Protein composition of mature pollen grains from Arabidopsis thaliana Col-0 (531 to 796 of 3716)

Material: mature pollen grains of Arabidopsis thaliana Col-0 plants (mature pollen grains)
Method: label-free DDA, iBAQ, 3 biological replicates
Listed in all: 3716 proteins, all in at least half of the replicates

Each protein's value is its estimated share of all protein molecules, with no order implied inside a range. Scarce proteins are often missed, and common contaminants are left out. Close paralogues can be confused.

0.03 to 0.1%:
AKR2B Ankyrin repeat domain-containing protein 2B [Q29Q26]
ALY2 THO complex subunit 4B [Q8L719]
At1g02813 Uncharacterized protein [F4HXM8]
At1g62130 AAA-type ATPase family protein [F4HX45]
At1g80270 Pentatricopeptide repeat-containing protein At1g80270, mitochondrial [Q9C977]
At5g08530 NADH dehydrogenase [ubiquinone] flavoprotein 1, mitochondrial [Q9FNN5]
At5g61950 Ubiquitin carboxyl-terminal hydrolase-related protein [F4K529]
BGLU44 Beta-glucosidase 44 [Q9LV33]
CCT7 T-complex protein 1 subunit eta [Q9SF16]
EIF4E1 Eukaryotic translation initiation factor 4E-1 [O23252]
FBA2 Fructose-bisphosphate aldolase 2, chloroplastic [Q944G9]
GAL1 Galactokinase [Q9SEE5]
HOP2 Hsp70-Hsp90 organizing protein 2 [Q5XEP2]
IDH1 Isocitrate dehydrogenase [NAD] regulatory subunit 1, mitochondrial [Q8LFC0]
petA Cytochrome f [P56771]
PGK3 Phosphoglycerate kinase 3, cytosolic [Q9SAJ4]
RPL36AA Large ribosomal subunit protein eL42z/eL42y [O23290]
RPN5A 26S proteasome non-ATPase regulatory subunit 12 homolog A [Q9FIB6]
RTNLB1 Reticulon-like protein B1 [Q9SUR3]
SBT1.6 Subtilisin-like protease SBT1.6 [O49607]
TIC110 Protein TIC110, chloroplastic [Q8LPR9]

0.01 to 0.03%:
ACA8 Calcium-transporting ATPase 8, plasma membrane-type [Q9LF79]
ACO1 Aconitate hydratase 1 [Q42560]
ACT11 Actin-11 [P53496]
ADH2 Alcohol dehydrogenase class-3 [Q96533]
AGO1 Protein argonaute 1 [O04379]
AGO4 Protein argonaute 4 [Q9ZVD5]
AGO9 Protein argonaute 9 [Q84VQ0]
AHL13 AT-hook motif nuclear-localized protein 13 [Q940I0]
ALATS Alanine--tRNA ligase [P36428]
ALY3 THO complex subunit 4C [Q94EH8]
APXS L-ascorbate peroxidase S, chloroplastic/mitochondrial [Q42592]
AR401 Protein-lysine N-methyltransferase At1g66680 [Q9C9M1]
ARA1 L-arabinokinase [O23461]
ARP2 Large ribosomal subunit protein uL3y [P22738]
ARP4 Actin-related protein 4 [Q84M92]
ARPN Basic blue protein [Q8LG89]
ASD1 Alpha-L-arabinofuranosidase 1 [Q9SG80]
ASK11/ASK12 SKP1-like protein 11 [O49484]
ASK14 SKP1-like protein 14 [O81057]
ASK4 SKP1-like protein 4 [Q9LNT9]
ASNAP2 Alpha-soluble NSF attachment protein 2 [Q9SPE6]
At1g14650 Probable splicing factor 3A subunit 1 [Q8RXF1]
At1g18070 T10F20.8 protein [Q9LMS7]
At1g20120 GDSL esterase/lipase At1g20120 [P0DKJ6]
At1g32060 Phosphoribulokinase, chloroplastic [P25697]
At1g33040 Nascent polypeptide-associated complex subunit alpha-like protein 5 [Q8LGC6]
At1g50380 Prolyl endopeptidase [A0A1P8ATN7]
At1g63660 GMP synthase [glutamine-hydrolyzing] [Q9CAD1]
At1g76140 Prolyl endopeptidase [F4I2A0]
At1g79640 Protein kinase superfamily protein [F4IF81]
At2g03510 Expressed protein [Q9ZQ87]
At2g20760 Clathrin light chain 1 [Q9SKU1]
At2g21390 Coatomer subunit alpha-2 [Q9SJT9]
At2g25670 Expressed protein [Q9SL96]
At2g31410 Coiled-coil domain-containing protein 86 [Q9SIC8]
At2g33845 Expressed protein [Q8RYC3]
At2g47640 Small nuclear ribonucleoprotein Sm D2 [Q8RUH0]
At3g01800 Ribosome-recycling factor, chloroplastic [Q6NQM0]
At3g03100 Probable NADH dehydrogenase [ubiquinone] 1 alpha subcomplex subunit 12 [Q9M9M9]
At3g04600 Tryptophan--tRNA ligase, cytoplasmic [Q9SR15]
At3g05230 Signal peptidase complex subunit 3A [Q9MA96]
At3g08943 ARM repeat superfamily protein [F4IYK3]
At3g18860 Transducin family protein / WD-40 repeat family protein [F4J9W8]
At3g23620 Ribosome production factor 2 homolog [Q9LUG5]
At3g50580 Proline-rich family protein [Q1PEG5]
At3g53100 GDSL esterase/lipase At3g53100 [Q0WPI9]
At4g05400 At4g05400 [Q9M0V5]
At4g10320 Isoleucine--tRNA ligase, cytoplasmic [F4JLM5]
At4g13780 Methionine--tRNA ligase, cytoplasmic [Q9SVN5]
At4g22960 FAM63A-like protein (DUF544) [F4JMQ2]
At4g24830 Argininosuccinate synthase, chloroplastic [Q9SZX3]
At5g08300 Succinate--CoA ligase [ADP-forming] subunit alpha-1, mitochondrial [P68209]
At5g17500 Glycosyl hydrolase superfamily protein [Q9LF52]
At5g27670 Probable histone H2A.5 [Q94F49]
At5g49390 Serine/threonine-protein phosphatase 4 regulatory subunit-like protein [F4K4U5]
At5g65687 Probable sphingolipid transporter spinster homolog 1 [Q6NMN6]
atpB ATP synthase subunit beta, chloroplastic [P19366]
BCB Blue copper protein [Q07488]
BETAB-AD Beta-adaptin-like protein B [Q9SUS3]
BIG5 Brefeldin A-inhibited guanine nucleotide-exchange protein 5 [F4IXW2]
BIP1 Heat shock 70 kDa protein BIP1 [Q9LKR3]
BRP4 Cyclin family protein [Q1PEE4]
BRR2A DExH-box ATP-dependent RNA helicase DExH12 [Q9SYP1]
CARB Carbamoyl phosphate synthase arginine-specific large chain, chloroplastic [Q42601]
CAT1 Catalase-1 [Q96528]
CBF5 H/ACA ribonucleoprotein complex subunit 4 [Q9LD90]
CCT4 T-complex protein 1 subunit delta [Q9LV21]
CIA1 Protein CIA1 [O80990]
COX2 Cytochrome c oxidase subunit 2 [P93285]
COX6A Cytochrome c oxidase subunit 6a, mitochondrial [Q9T070]
CRRSP29 Cysteine-rich repeat secretory protein 29 [Q9LRK8]
CSD2 Superoxide dismutase [Cu-Zn] 2, chloroplastic [O78310]
CSN1 COP9 signalosome complex subunit 1 [P45432]
CSN2 COP9 signalosome complex subunit 2 [Q8W207]
CSN3 COP9 signalosome complex subunit 3 [Q8W575]
CSP41B Chloroplast stem-loop binding protein of 41 kDa b, chloroplastic [Q9SA52]
CUL1 Cullin-1 [Q94AH6]
CYS6 Cysteine proteinase inhibitor 6 [Q8H0X6]
DAP1 AT5g60160/f15l12_20 [Q9LST0]
DAPF Diaminopimelate epimerase, chloroplastic [Q9LFG2]
DEGP9 Protease Do-like 9 [Q9FL12]
DHAD Dihydroxy-acid dehydratase, chloroplastic [Q9LIR4]
DRP3B Dynamin-related protein 3B [Q8LFT2]
ECA4 Calcium-transporting ATPase 4, endoplasmic reticulum-type [Q9XES1]
ECT3 YTH domain-containing protein ECT3 [F4K1Z0]
EIF(ISO)4G2 Eukaryotic translation initiation factor isoform 4G-2 [O82233]
EIF2 protein-synthesizing GTPase [O64490]
EMB1796 Pentatricopeptide repeat-containing protein At3g49240, mitochondrial [Q9M3A8]
emb2742 CTP synthase [Q9LTW8]
EMB514 Protein EMBRYO DEFECTIVE 514 [Q8L557]
ENO1 Enolase 1, chloroplastic [Q9C9C4]
ERD3 Probable methyltransferase PMT21 [Q94II3]
ERDJ3B DnaJ protein ERDJ3B [Q9LZK5]
ERF1-1 Eukaryotic peptide chain release factor subunit 1-1 [Q39097]
ERF1-2 Eukaryotic peptide chain release factor subunit 1-2 [Q9LPV8]
F15E12.10 Eukaryotic translation initiation factor 3 subunit J [Q9C8D8]
F23O10.17 At1g69250 [Q9LDI9]
F26G5_50 At3g44100 [Q9LXQ2]
F4F15.340 AT3g52230/F4F15_340 [Q9SUY2]
FAX2 Protein FATTY ACID EXPORT 2, chloroplastic [Q94A32]
FRO1 NADH dehydrogenase [ubiquinone] iron-sulfur protein 4, mitochondrial [Q9FJW4]
GDH2 Glutamate dehydrogenase 2 [Q38946]
GLN1-5 Glutamine synthetase cytosolic isozyme 1-5 [Q8GXW5]
GPN3 GPN-loop GTPase 3 [Q8W4C1]
GRF2 14-3-3-like protein GF14 omega [Q01525]
GRF3 14-3-3-like protein GF14 psi [P42644]
GRP17 Tapetal oleosin GRP-17 [Q9LY09]
GRXS12 Monothiol glutaredoxin-S12, chloroplastic [Q8LBS4]
GRXS15 Monothiol glutaredoxin-S15, mitochondrial [Q8LBK6]
GYRA DNA gyrase subunit A, chloroplastic/mitochondrial [Q9CAF6]
HAG2 Histone acetyltransferase type B catalytic subunit [Q9FJT8]
HIT4 Protein HEAT INTOLERANT 4 [A2RVJ8]
HOP1 Hsp70-Hsp90 organizing protein 1 [Q9LNB6]
HSP70-2 Heat shock 70 kDa protein 2 [P22954]
HSP70-4 Heat shock 70 kDa protein 4 [Q9LHA8]
HSP90-2 Heat shock protein 90-2 [P55737]
IBI1 Aspartate--tRNA ligase 2, cytoplasmic [Q9M084]
ISE4 RuvB-like helicase [Q9FJW0]
KAS1 3-oxoacyl-[acyl-carrier-protein] synthase I, chloroplastic [P52410]
KEA2 K(+) efflux antiporter 2, chloroplastic [O65272]
KETCH1 ARM repeat superfamily protein [Q93VS8]
LECRKS7 Probable L-type lectin-domain containing receptor kinase S.7 [Q9FHG4]
LFNR1 Ferredoxin--NADP reductase, leaf isozyme 1, chloroplastic [Q9FKW6]
LPD2 Dihydrolipoyl dehydrogenase 2, mitochondrial [Q9M5K2]
LYSA1 Diaminopimelate decarboxylase 1, chloroplastic [Q949X7]
MAB16.20 Alpha/beta-Hydrolases superfamily protein [F4K2Y3]
MDAR5 Monodehydroascorbate reductase, chloroplastic/mitochondrial [P92947]
MDH1 Malate dehydrogenase 1, cytoplasmic [P93819]
MEC18.18 Aha1 domain-containing protein [Q9LHL7]
METK4 S-adenosylmethionine synthase 4 [Q9LUT2]
MFP2 Peroxisomal fatty acid beta-oxidation multifunctional protein MFP2 [Q9ZPI5]
MIC60 MICOS complex subunit MIC60, mitochondrial [Q9ASV5]
MJC20.26 Prostaglandin E synthase 2 [Q9FHX0]
MKP11.1 At5g17340 [Q9FYN3]
MNC6.16 At5g53620 [Q93XY1]
MORF1 Multiple organellar RNA editing factor 1, mitochondrial [O49429]
MORF5 Multiple organellar RNA editing factor 5, chloroplastic/mitochondrial [Q9C7Y2]
MOS11 Protein MODIFIER OF SNC1 11 [Q9LZ08]
MPT3 Mitochondrial phosphate carrier protein 3, mitochondrial [Q9FMU6]
MRH10.6 Gb|AAD20086.1 [Q9FND0]
MSI2 WD-40 repeat-containing protein MSI2 [O22468]
MTHFR1 Methylenetetrahydrofolate reductase (NADH) 1 [Q9SE60]
MUF9.9 Protein transport protein Sec61 subunit beta [Q9FKK1]
MUR1 GDP-mannose 4,6 dehydratase 2 [P93031]
MXK3.14 Serine/Threonine-kinase [F4KGF3]
NAA10 N-terminal acetyltransferase A complex catalytic subunit NAA10 [Q9FKI4]
NASP Tetratricopeptide repeat (TPR)-like superfamily protein [Q94K88]
NSF Vesicle-fusing ATPase [Q9M0Y8]
NSN1 Guanine nucleotide-binding protein-like NSN1 [Q9M8Z5]
NTR2 Thioredoxin reductase 2 [Q39242]
NUP50A Nuclear pore complex protein NUP50A [Q9C829]
OST48 Dolichyl-diphosphooligosaccharide--protein glycosyltransferase 48 kDa subunit [Q944K2]
P5CSA Delta-1-pyrroline-5-carboxylate synthase A [P54887]
PAB3 Polyadenylate-binding protein 3 [O64380]
PAB5 Polyadenylate-binding protein 5 [Q05196]
PABN1 Polyadenylate-binding protein 1 [Q93VI4]
PAC1 Proteasome subunit alpha type-4-A [O81148]
PAD1 Proteasome subunit alpha type-7-A [P30186]
PAP11 Purple acid phosphatase 11 [Q9SI18]
PAP26 Bifunctional purple acid phosphatase 26 [Q949Y3]
PDC1 Pyruvate decarboxylase 1 [O82647]
PDIL1-4 Protein disulfide isomerase-like 1-4 [Q9FF55]
PDIL2-3 Protein disulfide-isomerase 2-3 [O48773]
PDIL5-2 Protein disulfide-isomerase 5-2 [Q94F09]
PECT1 Ethanolamine-phosphate cytidylyltransferase [Q9ZVI9]
PFD2 Prefoldin subunit 2 [Q9LJ98]
PFP-ALPHA2 Pyrophosphate--fructose 6-phosphate 1-phosphotransferase subunit alpha 2 [Q9C9K3]
PGD3 6-phosphogluconate dehydrogenase, decarboxylating 3, chloroplastic [Q9FFR3]
PKP1 Plastidial pyruvate kinase 1, chloroplastic [Q9LIK0]
PMD2 Peroxisomal and mitochondrial division factor 2 [Q9SHJ6]
PP2A4 Serine/threonine-protein phosphatase PP2A-4 catalytic subunit [P48578]
PRMT11 Protein arginine N-methyltransferase 1.1 [Q9SU94]
PRP39 [F4I448]
PRP8A Pre-mRNA-processing-splicing factor 8A [Q9SSD2]
PRXQ Peroxiredoxin Q, chloroplastic [Q9LU86]
PSBR Photosystem II 10 kDa polypeptide, chloroplastic [P27202]
PUX5 Plant UBX domain-containing protein 5 [Q7Y175]
PVA11 Vesicle-associated protein 1-1 [Q8VZ95]
PYRD Dihydroorotate dehydrogenase (quinone), mitochondrial [P32746]
QRT3 Polygalacturonase QRT3 [O49432]
RAE1 Protein RAE1 [Q38942]
RANBP1C Ran-binding protein 1 homolog c [P92985]
RANGAP1 RAN GTPase-activating protein 1 [Q9LE82]
RBGD2 Putative RNA-binding protein [O22791]
RD19A Cysteine protease RD19A [P43296]
REM10 B3 domain-containing protein REM10 [P0DH85]
RH12 DEAD-box ATP-dependent RNA helicase 12 [Q9M2E0]
RPL10AA Large ribosomal subunit protein uL1z [Q8VZB9]
RPL17B Large ribosomal subunit protein uL22y [P51413]
RPL18B Large ribosomal subunit protein eL18y [P42791]
RPL24C Probable ribosome biogenesis protein RLP24 [O22165]
RPL34C Large ribosomal subunit protein eL34x [Q9LJW6]
RPL38A Large ribosomal subunit protein eL38z/eL38y [O22860]
RPL7A Large ribosomal subunit protein uL30z [Q9SAI5]
RPN2A 26S proteasome non-ATPase regulatory subunit 1 homolog A [O48844]
RPP1B Large ribosomal subunit protein P1z [O23095]
RPP3A Large ribosomal subunit protein P3z [Q9SVZ6]
RPS11B Small ribosomal subunit protein uS17y [O65569]
RPS14C Small ribosomal subunit protein uS11x [P42036]
RPS19 Small ribosomal subunit protein uS19m [P39697]
RPS9C Small ribosomal subunit protein uS4y [Q9FLF0]
RS31A Serine/arginine-rich splicing factor RS31A [Q9ZPX8]
RTNLB3 Reticulon-like protein B3 [Q9SH59]
SAHH2 Adenosylhomocysteinase 2 [Q9LK36]
SAP130B/SAP130A Spliceosome-associated protein 130 B [P0DKL6]
SCE1 SUMO-conjugating enzyme SCE1 [Q42551]
SDF2 Stromal cell-derived factor 2-like protein [Q93ZE8]
SDH6 Succinate dehydrogenase subunit 6, mitochondrial [Q941A6]
SHM2 Serine hydroxymethyltransferase 2, mitochondrial [Q94C74]
SIR Assimilatory sulfite reductase (ferredoxin), chloroplastic [Q9LZ66]
SKS11 L-ascorbate oxidase pectinesterase-like protein pollen-specific protein-like [Q9LJF2]
SKS18 Multi-copper oxidase type I family protein [Q1PFD0]
SKS5 AT1G76160 protein [Q9SGR6]
SSU1 3-isopropylmalate dehydratase small subunit 1 [Q9ZW85]
STP2 Sugar transport protein 2 [Q9LNV3]
STR1 Thiosulfate/3-mercaptopyruvate sulfurtransferase 1, mitochondrial [O64530]
SUMO2 Small ubiquitin-related modifier 2 [Q9FLP6]
T10K17.180 Emsy N Terminus (ENT)/ plant Tudor-like domains-containing protein [Q9M2Q1]
T12C14_60 Carbohydrate-binding-like fold [Q9LZQ4]
T22K7_10 Nicalin [Q9M292]
T23J7.130 Aldose 1-epimerase [Q9STT3]
TFCA Tubulin-folding cofactor A [O04350]
TIM17-2 Mitochondrial import inner membrane translocase subunit TIM17-2 [Q9SP35]
TKL-2 Transketolase-2, chloroplastic [F4IW47]
TMN1 Transmembrane 9 superfamily member 1 [Q940G0]
TMN2 Transmembrane 9 superfamily member 2 [Q940S0]
TOM20-2 Mitochondrial import receptor subunit TOM20-2 [P82873]
TPR3 Topless-related protein 3 [Q84JM4]
TPS11 Probable alpha,alpha-trehalose-phosphate synthase [UDP-forming] 11 [Q9ZV48]
TRA2 Aldolase-type TIM barrel family protein [Q9LYR4]
TSN1 Ribonuclease TUDOR 1 [Q8VZG7]
TWN2 Valine--tRNA ligase, mitochondrial 1 [P93736]
U2AF35A Splicing factor U2af small subunit A [Q9S709]
UBA2 Ubiquitin-activating enzyme E1 2 [P92974]
UBP13 Ubiquitin C-terminal hydrolase 13 [Q84WU2]
UBP6 Ubiquitin carboxyl-terminal hydrolase 6 [Q949Y0]
UCR1-1/UCR1-2 Cytochrome b-c1 complex subunit Rieske-1, mitochondrial [Q94JS0]
UGD3 UDP-glucose 6-dehydrogenase 3 [Q9LF33]
UGE3 Bifunctional UDP-glucose 4-epimerase and UDP-xylose 4-epimerase 3 [Q8LDN8]
UPL6 E3 ubiquitin-protein ligase UPL6 [Q8RWB8]
UXS5 UDP-glucuronic acid decarboxylase 5 [Q9SN95]
VCS Enhancer of mRNA-decapping protein 4 [Q9LTT8]
WDR12 Ribosome biogenesis protein WDR12 homolog [Q9LF27]
XBCP3 At1g09850 [Q0WVJ5]
YUP8H12.12 At1g05270 [Q8GXY6]